**PE O-16:1_24:5**

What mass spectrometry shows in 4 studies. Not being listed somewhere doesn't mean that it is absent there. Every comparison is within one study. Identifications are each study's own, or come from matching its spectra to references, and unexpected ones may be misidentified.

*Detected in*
  tongue (Homo sapiens) — 1 study
  testis (Mus musculus) — 1 study
  liver (Mus musculus) — 1 study

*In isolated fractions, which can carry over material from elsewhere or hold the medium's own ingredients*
  SK-MEL-28 cells, extracellular vesicles (Homo sapiens) — 1 study

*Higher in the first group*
  testis of 8-10 week old male C57BL/6J mice; Fads2 knockout vs wild type: 1.8-fold (n=3)